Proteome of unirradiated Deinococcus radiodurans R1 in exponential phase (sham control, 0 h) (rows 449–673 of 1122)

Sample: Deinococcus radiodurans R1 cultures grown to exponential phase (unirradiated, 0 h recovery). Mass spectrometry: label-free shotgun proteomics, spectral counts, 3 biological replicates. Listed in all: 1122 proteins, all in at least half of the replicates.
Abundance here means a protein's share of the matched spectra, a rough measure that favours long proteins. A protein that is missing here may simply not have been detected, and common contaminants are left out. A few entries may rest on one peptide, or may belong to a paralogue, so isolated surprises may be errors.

449. rpiA Ribose-5-phosphate isomerase A [0.063%]
450. DR_0023 N5-carboxyaminoimidazole ribonucleotide mutase (N5-CAIR mutase) (EC 5.4.99.18) (5-(carboxyamino)imidazole ribonucleotide mutase) [0.062%]
451. DR_2542 Peptidyl-prolyl cis-trans isomerase (PPIase) (EC 5.2.1.8) [0.062%]
452. DR_0235 6-aminohexanoate-cyclic-dimer hydrolase [0.062%]
453. glgB 1,4-alpha-glucan branching enzyme GlgB [0.062%]
454. DR_1538 Osmotically inducible protein C [0.062%]
455. DR_2407 DUF2231 domain-containing protein [0.062%]
456. DR_1399 Oxidoreductase, putative [0.062%]
457. DR_1375 Glycosyl hydrolase, family 13 [0.062%]
458. DR_2251 Uncharacterized protein [0.062%]
459. DR_A0237 Oxidoreductase [0.061%]
460. DR_A0214 NAD(P)H dehydrogenase (quinone) [0.061%]
461. DR_2487 Cytochrome C4, putative [0.06%]
462. DR_1868 Penicillin-binding protein 2 [0.06%]
463. pyrE Orotate phosphoribosyltransferase [0.059%]
464. DR_2168 Sun protein, putative [0.059%]
465. DR_0095 ABC transporter, ATP-binding protein [0.059%]
466. DR_1271 Nitroreductase domain-containing protein [0.059%]
467. DR_B0106 HotDog ACOT-type domain-containing protein [0.059%]
468. ddl D-alanine--D-alanine ligase [0.057%]
469. hisS Histidine--tRNA ligase [0.057%]
470. DR_0463 Maltooligosyltrehalose synthase [0.057%]
471. DR_2396 Transcriptional repressor, TetR family [0.057%]
472. DR_A0337 Glutaryl-CoA dehydrogenase [0.057%]
473. DR_0848 Lipoprotein, putative [0.057%]
474. DR_1945 Malonyl CoA-acyl carrier protein transacylase (EC 2.3.1.39) [0.057%]
475. DR_0432 DNA-binding response regulator [0.057%]
476. nusB Transcription antitermination protein NusB [0.057%]
477. DR_0430 RtcB protein [0.057%]
478. mqnC Cyclic dehypoxanthine futalosine synthase [0.057%]
479. DR_0250 Sugar ABC transporter, permease protein [0.057%]
480. cinA CinA-like protein [0.057%]
481. DR_A0207 Glycosyl hydrolase-like 10 domain-containing protein [0.057%]
482. DR_1941 3-oxoacyl-[acyl-carrier-protein] synthase 2 (EC 2.3.1.179) [0.056%]
483. DR_A0250 Acyl-CoA dehydrogenase, putative [0.056%]
484. acsA Acetyl-coenzyme A synthetase [0.056%]
485. DR_2190 NADH-dependent flavin oxidoreductase, putative [0.056%]
486. plsX Phosphate acyltransferase [0.055%]
487. DR_2160 Delta-aminolevulinic acid dehydratase [0.055%]
488. DR_1021 DUF4384 domain-containing protein [0.055%]
489. DR_0844 Spermatogenesis-associated protein 20-like TRX domain-containing protein [0.055%]
490. DR_2220 Tellurium resistance protein TerB (TerB) putative [0.055%]
491. DR_2261 Aldo/keto reductase [0.055%]
492. lysY [LysW]-L-2-aminoadipate 6-phosphate reductase [0.054%]
493. glmU Bifunctional protein GlmU [0.054%]
494. DR_2182 DUF4388 domain-containing protein [0.054%]
495. DR_1130 Protoporphyrinogen oxidase (EC 1.3.3.4) [0.054%]
496. DR_2143 Band 7 domain-containing protein [0.054%]
497. DR_0581 Uncharacterized protein [0.054%]
498. rimO Ribosomal protein uS12 methylthiotransferase RimO [0.054%]
499. DR_1263 NADAR domain-containing protein [0.052%]
500. dnaA Chromosomal replication initiator protein DnaA [0.052%]
501. yidC Membrane protein insertase YidC [0.052%]
502. DR_2567 N-acetylmuramoyl-L-alanine amidase-related protein [0.052%]
503. frr Ribosome-recycling factor [0.052%]
504. DR_2334 N-acetyltransferase domain-containing protein [0.052%]
505. DR_1817 Phospho-2-dehydro-3-deoxyheptonate aldolase [0.052%]
506. DR_0450 LmbE-related protein [0.052%]
507. DR_0285 Lipoprotein [0.052%]
508. gmk Guanylate kinase [0.051%]
509. DR_1516 Acetolactate synthase (EC 2.2.1.6) [0.051%]
510. DR_0139 GTPase HflX (GTP-binding protein HflX) [0.051%]
511. rho Transcription termination factor Rho [0.051%]
512. DR_1838 GTP pyrophosphokinase [0.051%]
513. DR_0608 N-acetyltransferase domain-containing protein [0.051%]
514. queA S-adenosylmethionine:tRNA ribosyltransferase-isomerase [0.051%]
515. adk Adenylate kinase [0.051%]
516. DR_0269 Uncharacterized protein DR_0269 [0.05%]
517. DR_2052 ABC transporter, ATP-binding protein, MsbA family [0.05%]
518. DR_1522 Pyrroline-5-carboxylate reductase (P5C reductase) (P5CR) (EC 1.5.1.2) (PCA reductase) [0.05%]
519. DR_1370 Outer membrane lipoprotein-sorting protein [0.05%]
520. DR_A0281 Uncharacterized protein [0.05%, detected in 2 of 3]
521. tyrS Tyrosine--tRNA ligase [0.049%]
522. DR_B0002 Probable plasmid-partitioning protein ParB [0.049%]
523. DR_A0053 Acetyl-CoA acetyltransferase [0.049%]
524. DR_A0342 GGDEF family protein [0.049%]
525. DR_0630 Cell division protein FtsA [0.049%]
526. DR_0009 G5 domain-containing protein [0.049%]
527. DR_0654 Proline iminopeptidase-related protein [0.049%]
528. DR_A0276 Malate oxidoreductase [0.049%]
529. DR_0236 Aminopeptidase [0.049%]
530. DR_0644 CHRD domain-containing protein [0.049%]
531. DR_0964 Carboxypeptidase-related protein [0.049%]
532. DR_1320 PsbP C-terminal domain-containing protein [0.049%]
533. cysC Adenylyl-sulfate kinase [0.048%]
534. DR_0246 Jag-related protein [0.047%]
535. DR_1609 2-hydroxyhepta-2,4-diene-1,7-dioate isomerase/5-carboxymethyl-2-oxo-hex-3-ene-1,7-dioate decarboxylase-related protein [0.047%]
536. DR_0161 Polysaccharide pyruvyl transferase domain-containing protein [0.047%]
537. DR_1717 Far-related protein [0.047%]
538. DR_1570 Peptide ABC transporter, permease protein [0.047%]
539. DR_1986 DegV domain-containing protein DR_1986 [0.047%]
540. DR_1395 Geranylgeranyl diphosphate synthase [0.047%]
541. dnaJ Chaperone protein DnaJ [0.047%]
542. DR_2373 Uncharacterized protein [0.047%]
543. DR_A0144 Uncharacterized protein [0.046%]
544. trpS Tryptophan--tRNA ligase [0.046%]
545. DR_0394 Uncharacterized protein DR_0394 [0.046%]
546. DR_2556 Response regulator [0.046%]
547. ruvA Holliday junction branch migration complex subunit RuvA [0.046%]
548. DR_1415 Ornithine aminotransferase, putative [0.046%]
549. DR_0452 Barstar (barnase inhibitor) domain-containing protein [0.046%]
550. gatA Glutamyl-tRNA(Gln) amidotransferase subunit A [0.046%]
551. DR_2329 MobA-like NTP transferase domain-containing protein [0.046%]
552. fmt Methionyl-tRNA formyltransferase [0.046%]
553. DR_1177 Uncharacterized protein [0.046%]
554. guaD Probable guanine deaminase [0.046%]
555. DR_1804 Cupin type-2 domain-containing protein [0.046%]
556. sodC Superoxide dismutase [Cu-Zn] [0.046%]
557. DR_A0040 First mannosyl transferase [0.046%]
558. DR_1291 D-3-phosphoglycerate dehydrogenase (EC 1.1.1.95) [0.044%]
559. mnmE tRNA modification GTPase MnmE [0.044%]
560. clpP ATP-dependent Clp protease proteolytic subunit [0.044%]
561. DR_1607 Uncharacterized protein [0.044%]
562. DR_2199 ATP-dependent DNA helicase RecG-related protein [0.044%]
563. DR_0364 Peptide ABC transporter, permease protein, putative [0.044%]
564. upp Uracil phosphoribosyltransferase [0.044%]
565. DR_1524 Cephalosporin acylase [0.044%]
566. DR_0265 Histidine utilization repressor HutC, putative [0.044%]
567. DR_0127 DNA-binding protein VF530 [0.044%]
568. DR_0582 Uncharacterized protein [0.044%]
569. DR_A0257 Ankyrin-related protein [0.044%]
570. DR_2609 BrkB protein, putative [0.044%]
571. DR_1648 Amino acid ABC transporter, ATP-binding protein [0.044%]
572. DR_B0068 Fibronectin type-III domain-containing protein [0.043%]
573. pyrD Dihydroorotate dehydrogenase (quinone) [0.042%]
574. DR_2335 DSBA-like thioredoxin domain-containing protein [0.042%]
575. DR_0081 LmbE-related protein [0.042%]
576. DR_2415 DNA-binding response regulator [0.042%]
577. menG Demethylmenaquinone methyltransferase [0.042%]
578. DR_0434 Cytochrome C6, putative [0.042%]
579. DR_2613 Hydrolase, CbbY/CbbZ/GpH/YieH family [0.042%]
580. DR_2376 Transcriptional regulator, TetR family [0.042%]
581. sucC Succinate--CoA ligase [ADP-forming] subunit beta [0.042%]
582. DR_1281 Phosphatase/phosphodiesterase DR_1281 [0.041%]
583. tig Trigger factor [0.041%]
584. DR_0179 dITP/XTP pyrophosphatase [0.041%]
585. DR_A0230 DUF1990 domain-containing protein [0.041%]
586. DR_B0089 Uncharacterized protein [0.041%]
587. hemL Glutamate-1-semialdehyde 2,1-aminomutase [0.041%]
588. DR_1588 Aminotransferase, class I, putative [0.041%]
589. rsmG Ribosomal RNA small subunit methyltransferase G [0.041%]
590. murB UDP-N-acetylenolpyruvoylglucosamine reductase [0.041%]
591. DR_0286 Lipoprotein [0.041%]
592. DR_0044 N-succinylamino acid racemase [0.041%]
593. DR_0403 Inosine-uridine preferring nucleoside hydrolase [0.041%]
594. DR_A0039 Mannosyltransferase [0.041%]
595. DR_0876 Nudix hydrolase domain-containing protein [0.041%]
596. DR_2594 Magnesium protoporphyrin chelatase, putative [0.041%]
597. DR_1537 Lipase, putative [0.041%]
598. rpsH Small ribosomal subunit protein uS8 [0.041%]
599. ppsA Phosphoenolpyruvate synthase [0.041%]
600. DR_1368 Pyridoxal phosphate homeostasis protein [0.041%]
601. DR_1929 Glycerol uptake facilitator protein [0.041%]
602. DR_1206 Maf-like protein DR_1206 [0.041%]
603. DR_1255 Acyl-CoA dehydrogenase [0.039%]
604. DR_0045 DUF2239 domain-containing protein [0.039%]
605. DR_1544 Acyl-CoA dehydrogenase [0.039%]
606. DR_0288 Uncharacterized protein [0.039%]
607. argJ Arginine biosynthesis bifunctional protein ArgJ [0.039%]
608. DR_0621 MoxR protein [0.039%]
609. DR_0005 Transcription regulator TrmB N-terminal domain-containing protein [0.039%]
610. DR_2148 Transcriptional regulator, TetR family [0.039%]
611. DR_1363 DAGKc domain-containing protein [0.039%]
612. uppP Undecaprenyl-diphosphatase [0.039%]
613. DR_0593 Beta-ketoadipate enol-lactone hydrolase, putative [0.039%]
614. DR_2051 ABC transporter, ATP-binding protein, MDR family [0.039%]
615. DR_2057 DUF697 domain-containing protein [0.039%]
616. DR_1135 Uncharacterized protein [0.039%]
617. DR_0399 Osteoblast specific factor 2-related protein [0.039%]
618. lepA Elongation factor 4 [0.038%]
619. DR_2298 Uncharacterized protein [0.038%]
620. hup DNA-binding protein HU [0.038%]
621. DR_1078 Antibiotic biosynthesis protein LmbJ, putative [0.038%]
622. DR_1831 Uncharacterized protein [0.038%]
623. DR_0538 Tubulin like [0.038%]
624. DR_1488 Membrane-bound protein LytR [0.038%]
625. DR_1620 Ketoacyl reductase, putative [0.038%]
626. DR_A0120 Luciferase-like domain-containing protein [0.038%]
627. DR_1173 Shikimate dehydrogenase (NADP(+)) (SDH) (EC 1.1.1.25) [0.038%]
628. DR_2538 Cytochrome P450 [0.038%]
629. DR_1289 DNA helicase RecQ [0.038%]
630. rplM Large ribosomal subunit protein uL13 [0.038%]
631. DR_2593 Uncharacterized protein [0.038%]
632. DR_0728 Fructokinase [0.038%]
633. lgt Phosphatidylglycerol--prolipoprotein diacylglyceryl transferase [0.037%]
634. ispF 2-C-methyl-D-erythritol 2,4-cyclodiphosphate synthase [0.037%]
635. DR_2350 Uncharacterized protein [0.037%]
636. DR_0782 Endo-type 6-aminohexanoate oligomer hydrolase [0.037%]
637. DR_A0185 Exopolyphosphatase [0.037%]
638. DR_0001 DNA polymerase III subunit beta (EC 2.7.7.7) [0.037%]
639. DR_0556 CoA-binding domain-containing protein [0.037%]
640. DR_1329 Cof-type HAD-IIB family hydrolase [0.037%, detected in 2 of 3]
641. DR_0491 DJ-1/PfpI domain-containing protein [0.037%, detected in 2 of 3]
642. DR_1893 Peptidyl-prolyl cis-trans isomerase, cyclophilin-type [0.037%, detected in 2 of 3]
643. DR_1646 Nitrogen regulator, putative [0.036%]
644. DR_1997 NYN domain-containing protein [0.036%]
645. DR_0295 Phosphoprotein phosphatase [0.036%]
646. DR_0559 Fibronectin/fibrinogen-binding protein, putative [0.036%]
647. DR_2515 Zinc protease, putative [0.036%]
648. lysK [LysW]-lysine hydrolase [0.036%]
649. DR_B0008 Cob(I)alamin adenosyltransferase [0.036%]
650. DR_0540 Uncharacterized protein [0.036%]
651. fabH2 Beta-ketoacyl-[acyl-carrier-protein] synthase III 2 [0.036%]
652. DR_A0019 N-acetyltransferase domain-containing protein [0.036%]
653. DR_0861 Phytoene dehydrogenase [0.036%]
654. hisK Probable histidinol-phosphatase [0.036%, detected in 2 of 3]
655. DR_2075 Ferredoxin [0.036%, detected in 2 of 3]
656. rplQ Large ribosomal subunit protein bL17 [0.036%, detected in 2 of 3]
657. pdxH Pyridoxine/pyridoxamine 5'-phosphate oxidase [0.036%, detected in 2 of 3]
658. DR_1394 Phosphoribosylformylglycinamidine cyclo-ligase (EC 6.3.3.1) (AIR synthase) (AIRS) (Phosphoribosyl-aminoimidazole synthetase) [0.034%]
659. leuD2 3-isopropylmalate dehydratase small subunit 2 [0.034%]
660. DR_A0331 VWFA domain-containing protein [0.034%]
661. leuC2 3-isopropylmalate dehydratase large subunit 2 [0.034%]
662. DR_2412 Glycosyl hydrolase-like 10 domain-containing protein [0.034%]
663. DR_2367 Glutathione-regulated potassium-efflux system protein KefB, putative [0.034%]
664. DR_0478 Peptidase-related protein [0.034%]
665. DR_1388 Organic solvent tolerance-like N-terminal domain-containing protein [0.034%]
666. ssdA Succinate-semialdehyde dehydrogenase [NADP(+)] [0.034%]
667. def Peptide deformylase [0.034%]
668. DR_0560 Thioredoxin domain-containing protein [0.034%]
669. DR_2394 N-acetylmuramoyl-L-alanine amidase [0.034%]
670. xpt Xanthine phosphoribosyltransferase [0.034%]
671. DR_0190 Uncharacterized protein [0.034%]
672. DR_1146 General stress protein 26, putative [0.034%]
673. DR_1843 Peptide ABC transporter, putative [0.034%]